# Francisella tularensis Rhodanese-related sulfurtransferase (FTN_0120)

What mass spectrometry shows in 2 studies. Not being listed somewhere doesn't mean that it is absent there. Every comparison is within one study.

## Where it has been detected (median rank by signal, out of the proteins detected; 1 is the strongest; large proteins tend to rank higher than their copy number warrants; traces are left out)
cultured cells  rank 350 of 1300 (1 study)

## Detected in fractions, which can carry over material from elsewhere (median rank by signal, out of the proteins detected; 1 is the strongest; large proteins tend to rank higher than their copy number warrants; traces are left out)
cultured cells, membranes  rank 95 of 1100 (1 study)

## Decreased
lpxD1 null mutant vs wild type, both at 21 °C — membrane-enriched fraction of Francisella tularensis subsp. novicida U112 cultures — 1.6-fold (n=3)